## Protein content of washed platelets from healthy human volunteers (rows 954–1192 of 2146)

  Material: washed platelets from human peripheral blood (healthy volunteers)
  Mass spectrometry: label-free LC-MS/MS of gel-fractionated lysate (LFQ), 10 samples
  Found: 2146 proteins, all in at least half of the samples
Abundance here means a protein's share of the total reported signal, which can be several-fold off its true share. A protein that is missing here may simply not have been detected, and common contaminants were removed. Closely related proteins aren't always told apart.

| rank | gene | share (ppm) | seen in |
| --- | --- | --- | --- |
| 954 | FTH1 | 48 | 10/10 |
| 955 | FYN | 48 | 10/10 |
| 956 | ETHE1 | 48 | 10/10 |
| 957 | RAP1A | 48 | 10/10 |
| 958 | TMEM43 | 48 | 10/10 |
| 959 | NDUFS3 | 48 | 10/10 |
| 960 | PSMC1 | 48 | 10/10 |
| 961 | PSMB6 | 47 | 10/10 |
| 962 | CUL2 | 47 | 9/10 |
| 963 | TFG | 47 | 10/10 |
| 964 | PLXDC2 | 47 | 9/10 |
| 965 | COPS5 | 47 | 10/10 |
| 966 | NLRX1 | 47 | 9/10 |
| 967 | ATP6V0A1 | 47 | 10/10 |
| 968 | S100A9 | 47 | 9/10 |
| 969 | GART | 47 | 9/10 |
| 970 | SEC31A | 47 | 10/10 |
| 971 | INPP5B | 46 | 9/10 |
| 972 | MYO1C | 46 | 10/10 |
| 973 | GYS1 | 46 | 9/10 |
| 974 | DCTN3 | 46 | 10/10 |
| 975 | SCFD1 | 46 | 10/10 |
| 976 | COPS3 | 46 | 10/10 |
| 977 | ERBIN | 46 | 10/10 |
| 978 | VWA5A | 45 | 10/10 |
| 979 | CALD1 | 45 | 9/10 |
| 980 | SLC44A2 | 45 | 10/10 |
| 981 | ACTN2 | 45 | 9/10 |
| 982 | EGF | 45 | 10/10 |
| 983 | UQCRQ | 45 | 10/10 |
| 984 | KTN1 | 45 | 9/10 |
| 985 | EPS15 | 45 | 10/10 |
| 986 | IRAG1 | 44 | 10/10 |
| 987 | BRK1 | 44 | 10/10 |
| 988 | CDC37 | 44 | 10/10 |
| 989 | PSMD8 | 44 | 9/10 |
| 990 | COPS8 | 44 | 10/10 |
| 991 | MYH10 | 44 | 9/10 |
| 992 | LANCL1 | 44 | 10/10 |
| 993 | ALDH1A1 | 44 | 10/10 |
| 994 | PSMB10 | 43 | 9/10 |
| 995 | TSPAN33 | 43 | 8/10 |
| 996 | SLA2 | 43 | 10/10 |
| 997 | MFF | 43 | 10/10 |
| 998 | CHMP6 | 43 | 10/10 |
| 999 | PDHA1 | 43 | 10/10 |
| 1000 | PDGFB | 43 | 10/10 |
| 1001 | HTT | 43 | 10/10 |
| 1002 | CD109 | 43 | 9/10 |
| 1003 | TNPO1 | 43 | 10/10 |
| 1004 | PLA2G4A | 43 | 10/10 |
| 1005 | GNB4 | 43 | 10/10 |
| 1006 | LYPLAL1 | 43 | 10/10 |
| 1007 | USP47 | 43 | 10/10 |
| 1008 | HOOK3 | 43 | 8/10 |
| 1009 | SEC24C | 43 | 9/10 |
| 1010 | STT3B | 43 | 10/10 |
| 1011 | RAB35 | 43 | 10/10 |
| 1012 | AP3D1 | 43 | 9/10 |
| 1013 | CERS2 | 42 | 9/10 |
| 1014 | CSNK2A1 | 42 | 10/10 |
| 1015 | ERGIC1 | 42 | 10/10 |
| 1016 | PTTG1IP | 42 | 10/10 |
| 1017 | GNG11 | 42 | 9/10 |
| 1018 | MAGT1 | 42 | 10/10 |
| 1019 | ZMPSTE24 | 42 | 10/10 |
| 1020 | EPB41 | 41 | 10/10 |
| 1021 | PGAM5 | 41 | 10/10 |
| 1022 | STXBP3 | 41 | 10/10 |
| 1023 | TSPAN9 | 41 | 10/10 |
| 1024 | ACOT9 | 41 | 9/10 |
| 1025 | ADD1 | 41 | 10/10 |
| 1026 | TSG101 | 41 | 10/10 |
| 1027 | LYPLA2 | 41 | 9/10 |
| 1028 | ITGA5 | 41 | 10/10 |
| 1029 | GSTM3 | 41 | 9/10 |
| 1030 | CDK2 | 40 | 9/10 |
| 1031 | PSMD10 | 40 | 10/10 |
| 1032 | STRN4 | 40 | 10/10 |
| 1033 | GLS | 40 | 9/10 |
| 1034 | ATP5F1D | 40 | 9/10 |
| 1035 | NPLOC4 | 40 | 9/10 |
| 1036 | MYDGF | 40 | 9/10 |
| 1037 | UQCRB | 40 | 9/10 |
| 1038 | SEPTIN9 | 40 | 10/10 |
| 1039 | SPCS3 | 39 | 8/10 |
| 1040 | ATP5MF | 39 | 10/10 |
| 1041 | APPL1 | 39 | 10/10 |
| 1042 | STX4 | 39 | 10/10 |
| 1043 | NDUFB4 | 39 | 10/10 |
| 1044 | ARHGEF7 | 39 | 10/10 |
| 1045 | LYZ | 39 | 8/10 |
| 1046 | PRPS2 | 39 | 10/10 |
| 1047 | NAPG | 39 | 7/10 |
| 1048 | TMED8 | 39 | 10/10 |
| 1049 | RUFY1 | 38 | 10/10 |
| 1050 | BZW1 | 38 | 10/10 |
| 1051 | MICAL1 | 38 | 10/10 |
| 1052 | EEF1B2 | 38 | 10/10 |
| 1053 | PACS1 | 38 | 10/10 |
| 1054 | RAB38 | 38 | 10/10 |
| 1055 | CUL3 | 38 | 9/10 |
| 1056 | NDUFA2 | 38 | 10/10 |
| 1057 | GMPPA | 37 | 10/10 |
| 1058 | NDUFA9 | 37 | 10/10 |
| 1059 | SERPINH1 | 37 | 10/10 |
| 1060 | SCP2 | 37 | 10/10 |
| 1061 | FIS1 | 37 | 9/10 |
| 1062 | SAMM50 | 37 | 9/10 |
| 1063 | TBC1D13 | 37 | 10/10 |
| 1064 | ALDH4A1 | 37 | 10/10 |
| 1065 | SRGN | 37 | 9/10 |
| 1066 | PPA1 | 37 | 10/10 |
| 1067 | CD55 | 37 | 9/10 |
| 1068 | MAP3K5 | 37 | 9/10 |
| 1069 | DPM1 | 37 | 10/10 |
| 1070 | BAX | 37 | 10/10 |
| 1071 | CYB5B | 37 | 10/10 |
| 1072 | NEDD8 | 37 | 10/10 |
| 1073 | ATP6V1G1 | 37 | 10/10 |
| 1074 | SDHB | 36 | 9/10 |
| 1075 | NEK7 | 36 | 10/10 |
| 1076 | EHD4 | 36 | 10/10 |
| 1077 | HUWE1 | 36 | 10/10 |
| 1078 | ACTR1B | 36 | 10/10 |
| 1079 | ATP6V1E1 | 36 | 10/10 |
| 1080 | TUBA1C | 36 | 10/10 |
| 1081 | ADD3 | 36 | 10/10 |
| 1082 | LAMTOR1 | 36 | 10/10 |
| 1083 | ACAT1 | 36 | 9/10 |
| 1084 | EIF3I | 36 | 10/10 |
| 1085 | PPP1CC | 35 | 10/10 |
| 1086 | PIK3R1 | 35 | 9/10 |
| 1087 | ATP6V0D1 | 35 | 10/10 |
| 1088 | SCYL2 | 35 | 10/10 |
| 1089 | HP | 35 | 9/10 |
| 1090 | VTA1 | 35 | 10/10 |
| 1091 | SEC11A | 35 | 10/10 |
| 1092 | TRAPPC3 | 35 | 10/10 |
| 1093 | TOMM70 | 35 | 9/10 |
| 1094 | TMT1A | 35 | 10/10 |
| 1095 | RAB5B | 35 | 10/10 |
| 1096 | SYNCRIP | 35 | 9/10 |
| 1097 | GABARAPL2 | 35 | 8/10 |
| 1098 | RANBP1 | 35 | 10/10 |
| 1099 | TRIM25 | 35 | 10/10 |
| 1100 | RTCB | 34 | 9/10 |
| 1101 | DCTD | 34 | 10/10 |
| 1102 | ANXA1 | 34 | 8/10 |
| 1103 | INPP4B | 34 | 10/10 |
| 1104 | UFD1 | 34 | 10/10 |
| 1105 | PLEKHO2 | 34 | 10/10 |
| 1106 | NUDC | 34 | 10/10 |
| 1107 | ARFGEF1 | 34 | 10/10 |
| 1108 | STAT1 | 34 | 9/10 |
| 1109 | EEF1D | 34 | 10/10 |
| 1110 | EEA1 | 34 | 10/10 |
| 1111 | GMPR2 | 34 | 10/10 |
| 1112 | WASF2 | 34 | 8/10 |
| 1113 | GIT1 | 34 | 9/10 |
| 1114 | ACSS1 | 34 | 10/10 |
| 1115 | ACOT7 | 33 | 10/10 |
| 1116 | NIT2 | 33 | 10/10 |
| 1117 | DDX1 | 33 | 9/10 |
| 1118 | NDUFB10 | 33 | 10/10 |
| 1119 | SERPINA3 | 33 | 10/10 |
| 1120 | FUT8 | 33 | 9/10 |
| 1121 | IDH3A | 33 | 10/10 |
| 1122 | DDAH2 | 33 | 10/10 |
| 1123 | PARVA | 33 | 8/10 |
| 1124 | ATE1 | 33 | 10/10 |
| 1125 | COASY | 33 | 10/10 |
| 1126 | AIMP1 | 33 | 10/10 |
| 1127 | MTM1 | 33 | 9/10 |
| 1128 | CSNK2B | 33 | 9/10 |
| 1129 | DDX3Y | 33 | 10/10 |
| 1130 | SLC25A20 | 32 | 10/10 |
| 1131 | CTPS1 | 32 | 9/10 |
| 1132 | NRBP1 | 32 | 9/10 |
| 1133 | GSTM1 | 32 | 7/10 |
| 1134 | PRTFDC1 | 32 | 8/10 |
| 1135 | ELMO1 | 32 | 9/10 |
| 1136 | EPHX2 | 32 | 8/10 |
| 1137 | RTN2 | 32 | 9/10 |
| 1138 | STK38 | 32 | 10/10 |
| 1139 | PLAA | 32 | 9/10 |
| 1140 | PDE3A | 32 | 10/10 |
| 1141 | PIK3CB | 32 | 10/10 |
| 1142 | VAV1 | 32 | 10/10 |
| 1143 | CZIB | 31 | 10/10 |
| 1144 | MAP2K3 | 31 | 10/10 |
| 1145 | DDX6 | 31 | 10/10 |
| 1146 | C11orf54 | 31 | 10/10 |
| 1147 | HRG | 31 | 9/10 |
| 1148 | CARS1 | 31 | 9/10 |
| 1149 | ACSL4 | 31 | 9/10 |
| 1150 | RAB4A | 31 | 10/10 |
| 1151 | BPGM | 31 | 9/10 |
| 1152 | RABGAP1 | 31 | 10/10 |
| 1153 | DOCK8 | 31 | 9/10 |
| 1154 | RALA | 31 | 10/10 |
| 1155 | FGD4 | 30 | 8/10 |
| 1156 | NIT1 | 30 | 10/10 |
| 1157 | ME1 | 30 | 9/10 |
| 1158 | PDK1 | 30 | 9/10 |
| 1159 | OSBP | 30 | 10/10 |
| 1160 | SLMAP | 30 | 10/10 |
| 1161 | LOXL3 | 30 | 9/10 |
| 1162 | GLB1 | 30 | 10/10 |
| 1163 | QSOX1 | 30 | 9/10 |
| 1164 | LHFPL2 | 30 | 9/10 |
| 1165 | TMED2 | 30 | 9/10 |
| 1166 | C4B | 30 | 9/10 |
| 1167 | PSMD1 | 30 | 9/10 |
| 1168 | TMSB4X | 30 | 10/10 |
| 1169 | KPNA4 | 30 | 9/10 |
| 1170 | EPRS1 | 30 | 10/10 |
| 1171 | ADCY6 | 29 | 10/10 |
| 1172 | SERPINC1 | 29 | 9/10 |
| 1173 | TAP2 | 29 | 10/10 |
| 1174 | UBE3C | 29 | 10/10 |
| 1175 | PDGFA | 29 | 9/10 |
| 1176 | CSNK2A2 | 29 | 10/10 |
| 1177 | SLK | 29 | 9/10 |
| 1178 | CLTB | 29 | 10/10 |
| 1179 | STT3A | 29 | 10/10 |
| 1180 | CHCHD3 | 29 | 10/10 |
| 1181 | GNAI3 | 29 | 10/10 |
| 1182 | PSMB7 | 29 | 10/10 |
| 1183 | ATAD3A | 29 | 10/10 |
| 1184 | DBI | 29 | 10/10 |
| 1185 | HGS | 28 | 10/10 |
| 1186 | SUCLG1 | 28 | 9/10 |
| 1187 | LAMTOR2 | 28 | 9/10 |
| 1188 | GLRX3 | 28 | 10/10 |
| 1189 | SRPRB | 28 | 10/10 |
| 1190 | MFN2 | 28 | 9/10 |
| 1191 | VPS45 | 28 | 9/10 |
| 1192 | COPZ1 | 28 | 9/10 |